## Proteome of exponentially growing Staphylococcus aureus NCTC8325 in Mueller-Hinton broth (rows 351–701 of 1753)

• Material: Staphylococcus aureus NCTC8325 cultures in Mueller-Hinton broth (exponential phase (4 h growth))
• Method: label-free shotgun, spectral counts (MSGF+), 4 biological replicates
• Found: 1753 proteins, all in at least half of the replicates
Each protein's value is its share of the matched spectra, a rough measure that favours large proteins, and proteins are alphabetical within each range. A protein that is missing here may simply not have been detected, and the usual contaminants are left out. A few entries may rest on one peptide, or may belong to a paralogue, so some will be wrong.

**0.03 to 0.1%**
id	protein
accD	Acetyl-coenzyme A carboxylase carboxyl transferase subunit beta
acpP	Acyl carrier protein
addA	ATP-dependent helicase/nuclease subunit A
addB	ATP-dependent helicase/deoxyribonuclease subunit B
adh	Alcohol dehydrogenase
alr1	Alanine racemase 1
apt	Adenine phosphoribosyltransferase
argR	Arginine repressor
aroA	3-phosphoshikimate 1-carboxyvinyltransferase
aroE	Shikimate dehydrogenase (NADP(+))
atpC	ATP synthase epsilon chain
atpH	ATP synthase subunit delta
azo1	FMN-dependent NADPH-azoreductase
azoR	FMN-dependent NADH:quinone oxidoreductase
cgoX	Coproporphyrinogen III oxidase
chdC	Coproheme decarboxylase
clfB	Clumping factor B
copA	Copper-exporting P-type ATPase
cpfC	Coproporphyrin III ferrochelatase
cvfB	Conserved virulence factor B
dagK	Diacylglycerol kinase
ddl	D-alanine--D-alanine ligase
dinG	3'-5' exonuclease DinG
divIB	Cell division protein DivIB
era	GTPase Era
esxA	Type VII secretion system extracellular protein A
fnbA	Fibronectin-binding protein A
fni	Isopentenyl-diphosphate delta-isomerase
folE2	GTP cyclohydrolase FolE2
ftnA	Bacterial non-heme ferritin
gatC	Aspartyl/glutamyl-tRNA(Asn/Gln) amidotransferase subunit C
gcvH	Glycine cleavage system H protein
glcB	PTS system glucoside-specific EIICBA component
glmU	Bifunctional protein GlmU
gmk	Guanylate kinase
gpsA	Glycerol-3-phosphate dehydrogenase [NAD(P)+]
groES	Co-chaperonin GroES
gtaB	UTP--glucose-1-phosphate uridylyltransferase
guaC	GMP reductase
hchA	Protein/nucleic acid deglycase HchA
hemC	Porphobilinogen deaminase
hemE	Uroporphyrinogen decarboxylase
hisS	Histidine--tRNA ligase
hprK	HPr kinase/phosphorylase
hslO	33 kDa chaperonin
hslU	ATP-dependent protease ATPase subunit HslU
hutG	Formimidoylglutamase
hutI	Imidazolonepropionase
infC	Translation initiation factor IF-3
isaB	Immunodominant staphylococcal antigen B
lacC	Tagatose-6-phosphate kinase
ldh2	L-lactate dehydrogenase 2
lipA	Lipoyl synthase
lipM	Octanoyltransferase LipM
ltaS	Lipoteichoic acid synthase
lyrA	Lysostaphin resistance protein A
lytH	Probable cell wall amidase LytH
mgrA	HTH-type transcriptional regulator MgrA
miaB	tRNA-2-methylthio-N(6)-dimethylallyladenosine synthase
msrA2	Peptide methionine sulfoxide reductase MsrA 2
msrB	Peptide methionine sulfoxide reductase MsrB
murB	UDP-N-acetylenolpyruvoylglucosamine reductase
murC	UDP-N-acetylmuramate--L-alanine ligase
murD	UDP-N-acetylmuramoylalanine--D-glutamate ligase
murF	UDP-N-acetylmuramoyl-tripeptide--D-alanyl-D-alanine ligase
murG	UDP-N-acetylglucosamine--N-acetylmuramyl-(pentapeptide) pyrophosphoryl-undecaprenol N-acetylglucosamine transferase
mutL	DNA mismatch repair protein MutL
nadE	NH(3)-dependent NAD(+) synthetase
ndk	Nucleoside diphosphate kinase
oatA	O-acetyltransferase OatA
panB	3-methyl-2-oxobutanoate hydroxymethyltransferase
panC	Pantothenate synthetase
pepT	Peptidase T
pflB	Formate acetyltransferase
pgcA	Phosphoglucomutase
prfC	Peptide chain release factor 3
pth	Peptidyl-tRNA hydrolase
ptsG	PTS system glucose-specific EIICBA component
purC	Phosphoribosylaminoimidazole-succinocarboxamide synthase
pyrB	Aspartate carbamoyltransferase catalytic subunit
pyrF	Orotidine 5'-phosphate decarboxylase
pyrH	Uridylate kinase
pyrR	Bifunctional protein PyrR
queA	S-adenosylmethionine:tRNA ribosyltransferase-isomerase
rbfA	Ribosome-binding factor A
rex	Redox-sensing transcriptional repressor Rex
ribH	6,7-dimethyl-8-ribityllumazine synthase
rlmN	Probable dual-specificity RNA methyltransferase RlmN
rot	HTH-type transcriptional regulator rot
rplS	Large ribosomal subunit protein bL19
rplT	Large ribosomal subunit protein bL20
rplX	Large ribosomal subunit protein uL24
rpmA	Large ribosomal subunit protein bL27
rpmC	Large ribosomal subunit protein uL29
rpmD	Large ribosomal subunit protein uL30
rpoE	Probable DNA-directed RNA polymerase subunit delta
rpoZ	DNA-directed RNA polymerase subunit omega
rpsO	Small ribosomal subunit protein uS15
rpsQ	Small ribosomal subunit protein uS17
rpsR	Small ribosomal subunit protein bS18
rpsT	Small ribosomal subunit protein bS20
rsbV	Anti-sigma-B factor antagonist
rsbW	Serine-protein kinase RsbW
rsmH	Ribosomal RNA small subunit methyltransferase H
SAOUHSC_00405	Uncharacterized lipoprotein SAOUHSC_00405
SAOUHSC_00891	Putative peptidyl-prolyl cis-trans isomerase
SAOUHSC_00951	Putative phosphoesterase SAOUHSC_00951
SAOUHSC_00997	Uncharacterized protein SAOUHSC_00997
SAOUHSC_01054	UPF0637 protein SAOUHSC_01054
SAOUHSC_01408	TelA-like protein SAOUHSC_01408
SAOUHSC_01413	Uncharacterized protein SAOUHSC_01413
SAOUHSC_01610	Bacilliredoxin SAOUHSC_01610
SAOUHSC_01664	Putative pyruvate, phosphate dikinase regulatory protein
SAOUHSC_01719	UPF0473 protein SAOUHSC_01719
SAOUHSC_01721	UPF0297 protein SAOUHSC_01721
SAOUHSC_02093	UPF0435 protein SAOUHSC_02093
SAOUHSC_02143	Uncharacterized protein SAOUHSC_02143
SAOUHSC_02650	Uncharacterized lipoprotein SAOUHSC_02650
SAOUHSC_02778	Uncharacterized oxidoreductase SAOUHSC_02778
SAOUHSC_02829	Putative NAD(P)H nitroreductase SAOUHSC_02829
SAOUHSC_02979	N-acetylmuramoyl-L-alanine amidase domain-containing protein SAOUHSC_02979
sarR	HTH-type transcriptional regulator SarR
sarS	HTH-type transcriptional regulator SarS
sbi	Immunoglobulin-binding protein Sbi
sle1	N-acetylmuramoyl-L-alanine amidase sle1
sodM	Superoxide dismutase [Mn/Fe] 2
spoVG	Putative septation protein SpoVG
srrA	Transcriptional regulatory protein SrrA
srrB	Sensor protein SrrB
ssaA2	Staphylococcal secretory antigen ssaA2
tarF	Teichoic acid glycerol-phosphate transferase
tarI'	Ribitol-5-phosphate cytidylyltransferase 2
tarK	Teichoic acid ribitol-phosphate polymerase TarK
tenA	Aminopyrimidine aminohydrolase
tgt	Queuine tRNA-ribosyltransferase
thiE	Thiamine-phosphate synthase
thiM	Hydroxyethylthiazole kinase
thyA	Thymidylate synthase
topB	DNA topoisomerase 3
truB	tRNA pseudouridine synthase B
udk	Uridine kinase
vraR	Response regulator protein VraR
walR	Transcriptional regulatory protein WalR
xpt	Xanthine phosphoribosyltransferase
xseB	Exodeoxyribonuclease 7 small subunit
YP_008530243.1	30S ribosomal protein S10
YP_498611.1	hypothetical protein SAOUHSC_00003
YP_498622.1	hypothetical protein SAOUHSC_00015
YP_498624.1	replicative DNA helicase
YP_498625.1	adenylosuccinate synthetase
YP_498631.1	hypothetical protein SAOUHSC_00025
YP_498674.1	periplasmic binding protein
YP_498687.1	acetoin reductase
YP_498700.1	deoxyribose-phosphate aldolase
YP_498735.1	hypothetical protein SAOUHSC_00135
YP_498760.1	HsdR family type I site-specific deoxyribonuclease
YP_498793.1	hypothetical protein SAOUHSC_00196
YP_498794.1	hypothetical protein SAOUHSC_00197
YP_498847.1	hypothetical protein SAOUHSC_00253
YP_498899.1	hypothetical protein SAOUHSC_00309
YP_498951.1	hypothetical protein SAOUHSC_00362
YP_499007.1	trans-sulfuration enzyme family protein
YP_499010.1	ABC transporter substrate-binding protein
YP_499025.1	DNA polymerase III subunits gamma and tau
YP_499046.1	pur operon repressor
YP_499059.1	hypothetical protein SAOUHSC_00482
YP_499062.1	hypoxanthine phosphoribosyltransferase
YP_499080.2	DNA repair protein RadA
YP_499086.1	hypothetical protein SAOUHSC_00513
YP_499095.1	hypothetical protein SAOUHSC_00523
YP_499103.1	hypothetical protein SAOUHSC_00531
YP_499110.1	haloacid dehalogenase-like hydrolase
YP_499114.1	hypothetical protein SAOUHSC_00542
YP_499134.1	phosphomethylpyrimidine kinase
YP_499148.1	hypothetical protein SAOUHSC_00581
YP_499166.1	hypothetical protein SAOUHSC_00603
YP_499170.1	hypothetical protein SAOUHSC_00607
YP_499176.1	iron compound ABC transporter substrate-binding protein
YP_499179.1	hypothetical protein SAOUHSC_00616
YP_499197.1	hypothetical protein SAOUHSC_00637
YP_499206.1	penicillin-binding protein 4
YP_499215.1	hypothetical protein SAOUHSC_00656
YP_499228.1	hypothetical protein SAOUHSC_00669
YP_499245.1	hypothetical protein SAOUHSC_00686
YP_499249.1	hypothetical protein SAOUHSC_00690
YP_499267.1	fructose specific permease
YP_499269.1	N-acetylglucosamine-6-phosphate deacetylase
YP_499271.1	hypothetical protein SAOUHSC_00712
YP_499276.1	hypothetical protein SAOUHSC_00717
YP_499286.1	hypothetical protein SAOUHSC_00727
YP_499289.1	ABC transporter ATP-binding protein
YP_499292.1	amino acid ABC transporter permease
YP_499309.1	hypothetical protein SAOUHSC_00749
YP_499313.1	hypothetical protein SAOUHSC_00754
YP_499331.1	hypothetical protein SAOUHSC_00774
YP_499336.1	excinuclease ABC subunit B, partial
YP_499345.1	hypothetical protein SAOUHSC_00788
YP_499358.1	carboxylesterase
YP_499364.1	hypothetical protein SAOUHSC_00808
YP_499388.1	thioredoxin
YP_499389.1	hypothetical protein SAOUHSC_00835
YP_499428.1	hypothetical protein SAOUHSC_00875
YP_499443.1	hypothetical protein SAOUHSC_00890
YP_499446.1	FMN oxidoreductase
YP_499462.1	hypothetical protein SAOUHSC_00909
YP_499478.1	hypothetical protein SAOUHSC_00925
YP_499479.1	oligopeptide ABC transporter ATP-binding protein
YP_499480.1	oligopeptide ABC transporter substrate-binding protein
YP_499487.1	transcriptional regulator Spx
YP_499516.1	lipoyltransferase and lipoate-protein ligase
YP_499559.1	phosphoribosylaminoimidazole carboxylase ATPase subunit
YP_499564.1	amidophosphoribosyltransferase
YP_499568.1	phosphoribosylamine--glycine ligase
YP_499576.1	hypothetical protein SAOUHSC_01027
YP_499587.1	peptide deformylase
YP_499598.1	spermidine/putrescine ABC transporter substrate-binding protein
YP_499603.1	inositol monophosphatase family protein
YP_499607.1	hypothetical protein SAOUHSC_01061
YP_499615.2	hypothetical protein SAOUHSC_01069
YP_499617.1	glycerophosphoryl diester phosphodiesterase
YP_499642.1	hypothetical protein SAOUHSC_01098
YP_499649.1	succinate dehydrogenase iron-sulfur subunit
YP_499651.1	nucleoside-triphosphatase
YP_499680.1	hypothetical protein SAOUHSC_01138
YP_499694.1	hypothetical protein SAOUHSC_01153
YP_499711.1	orotate phosphoribosyltransferase
YP_499714.1	fibrinogen-binding protein A-like protein
YP_499718.1	primosomal protein N
YP_499725.1	hypothetical protein SAOUHSC_01186
YP_499736.1	malonyl CoA-acyl carrier protein transacylase
YP_499742.1	signal recognition particle-docking protein FtsY
YP_499751.1	ribosomal biogenesis GTPase
YP_499772.1	hypothetical protein SAOUHSC_01239
YP_499786.1	hypothetical protein SAOUHSC_01253
YP_499788.1	hypothetical protein SAOUHSC_01255
YP_499789.1	hypothetical protein SAOUHSC_01256
YP_499794.1	competence-damage inducible protein cinA
YP_499797.1	hypothetical protein SAOUHSC_01264
YP_499798.1	hypothetical protein SAOUHSC_01265
YP_499799.1	hypothetical protein SAOUHSC_01266
YP_499840.1	cardiolipin synthetase
YP_499847.1	hypothetical protein SAOUHSC_01317
YP_499850.1	homoserine dehydrogenase
YP_499851.1	threonine synthase
YP_499865.1	hypothetical protein SAOUHSC_01336
YP_499867.1	hypothetical protein SAOUHSC_01338
YP_499892.1	hypothetical protein SAOUHSC_01365
YP_499910.1	hypothetical protein SAOUHSC_01383
YP_499922.1	aspartate semialdehyde dehydrogenase
YP_499928.1	diaminopimelate decarboxylase
YP_499942.1	hypothetical protein SAOUHSC_01415
YP_499952.1	hypothetical protein SAOUHSC_01427
YP_499958.1	hypothetical protein SAOUHSC_01433
YP_499959.1	dihydrofolate reductase
YP_499963.1	hypothetical protein SAOUHSC_01438
YP_499979.1	hypothetical protein SAOUHSC_01460
YP_499995.1	hypothetical protein SAOUHSC_01477
YP_500015.2	cytidylate kinase
YP_500016.1	L-asparaginase
YP_500091.1	helix-turn-helix domain-containing protein
YP_500102.1	ribosomal large subunit pseudouridine synthase B
YP_500112.1	pyrroline-5-carboxylate reductase
YP_500116.1	alpha-D-1,4-glucosidase
YP_500119.1	hypothetical protein SAOUHSC_01604
YP_500121.1	peptidase T
YP_500126.1	2-oxoisovalerate dehydrogenase, E2 component, dihydrolipoamide acetyltransferase
YP_500127.1	2-oxoisovalerate dehydrogenase, E1 component subunit beta
YP_500128.1	2-oxoisovalerate dehydrogenase, E1 component subunit alpha
YP_500130.1	DNA repair protein RecN
YP_500136.1	hypothetical protein SAOUHSC_01622
YP_500137.1	acetyl-CoA carboxylase biotin carboxylase subunit
YP_500144.1	hypothetical protein SAOUHSC_01630
YP_500158.1	glucokinase
YP_500184.1	hypothetical protein SAOUHSC_01673
YP_500185.1	hypothetical protein SAOUHSC_01675
YP_500205.1	hypothetical protein SAOUHSC_01695
YP_500210.1	GTP-binding protein YqeH
YP_500236.1	hypothetical protein SAOUHSC_01727
YP_500242.2	recombination factor protein RarA
YP_500243.1	hypothetical protein SAOUHSC_01735
YP_500264.1	rod shape-determining protein MreC
YP_500271.1	folylpolyglutamate synthase/dihydrofolate synthase
YP_500287.1	hypothetical protein SAOUHSC_01782
YP_500295.1	primosomal protein DnaI
YP_500298.1	glyceraldehyde 3-phosphate dehydrogenase 2
YP_500299.1	dephospho-CoA kinase
YP_500339.1	D-3-phosphoglycerate dehydrogenase
YP_500344.1	hypothetical protein SAOUHSC_01838
YP_500362.1	hypothetical protein SAOUHSC_01858
YP_500365.1	hypothetical protein SAOUHSC_01861
YP_500385.1	hypothetical protein SAOUHSC_01882
YP_500387.1	hypothetical protein SAOUHSC_01884
YP_500408.1	hypothetical protein SAOUHSC_01907
YP_500434.1	type I restriction-modification system subunit M
YP_500466.1	hypothetical protein SAOUHSC_01968
YP_500467.1	hypothetical protein SAOUHSC_01969
YP_500470.1	3'-5' exoribonuclease YhaM
YP_500472.1	hypothetical protein SAOUHSC_01975
YP_500496.1	hypothetical protein SAOUHSC_01999
YP_500576.1	phage repressor protein
YP_500588.1	hypothetical protein SAOUHSC_02097
YP_500593.1	methionine aminopeptidase
YP_500599.1	UDP-N-acetylmuramyl tripeptide synthetase
YP_500642.1	ABC transporter ATP-binding protein
YP_500650.1	MHC class II analog protein
YP_500703.1	hypothetical protein SAOUHSC_02218
YP_500749.1	sucrose-6-phosphate hydrolase
YP_500755.1	ABC transporter ATP-binding protein
YP_500776.1	RNA polymerase sigma factor SigB
YP_500828.1	UDP-GlcNAc 2-epimerase
YP_500841.1	UDP-N-acetylglucosamine 1-carboxyvinyltransferase
YP_500856.1	deoxyribose-phosphate aldolase
YP_500858.1	hypothetical protein SAOUHSC_02381
YP_500860.1	hypothetical protein SAOUHSC_02383
YP_500864.1	hypothetical protein SAOUHSC_02387
YP_500867.1	lytic regulatory protein
YP_500873.1	hypothetical protein SAOUHSC_02396
YP_500878.1	PTS system mannitol-specific transporter subunit IIA
YP_500884.1	arginase
YP_500911.1	hypothetical protein SAOUHSC_02443
YP_500913.1	hypothetical protein SAOUHSC_02445
YP_500914.1	hypothetical protein SAOUHSC_02447
YP_500915.1	hypothetical protein SAOUHSC_02448
YP_500928.1	hypothetical protein SAOUHSC_02460
YP_500936.1	acetolactate synthase
YP_501005.1	molybdopterin biosynthesis protein MoeA
YP_501029.1	hypothetical protein SAOUHSC_02568
YP_501040.1	hypothetical protein SAOUHSC_02579
YP_501045.1	transcriptional regulator
YP_501068.1	urocanate hydratase
YP_501087.1	hypothetical protein SAOUHSC_02626
YP_501091.1	hypothetical protein SAOUHSC_02630
YP_501109.1	malate:quinone oxidoreductase
YP_501128.1	hypothetical protein SAOUHSC_02666
YP_501152.1	hypothetical protein SAOUHSC_02690
YP_501159.1	amino acid ABC transporter ATP-binding protein
YP_501187.1	hypothetical protein SAOUHSC_02724
YP_501205.1	amino acid ABC transporter ATP-binding protein
YP_501214.1	hypothetical protein SAOUHSC_02755
YP_501218.1	hypothetical protein SAOUHSC_02759
YP_501219.1	glutamate synthase subunit alpha
YP_501233.1	hypothetical protein SAOUHSC_02774
YP_501250.1	hypothetical protein SAOUHSC_02790
YP_501269.1	hypothetical protein SAOUHSC_02811
YP_501270.1	hypothetical protein SAOUHSC_02812
YP_501302.1	hypothetical protein SAOUHSC_02844
YP_501315.1	hydroxymethylglutaryl-CoA reductase
YP_501365.1	hypothetical protein SAOUHSC_02912
YP_501398.1	sulfite reductase (NADPH) flavoprotein subunit alpha
YP_501428.1	phage infection protein
YP_501495.1	hypothetical protein SAOUHSC_03049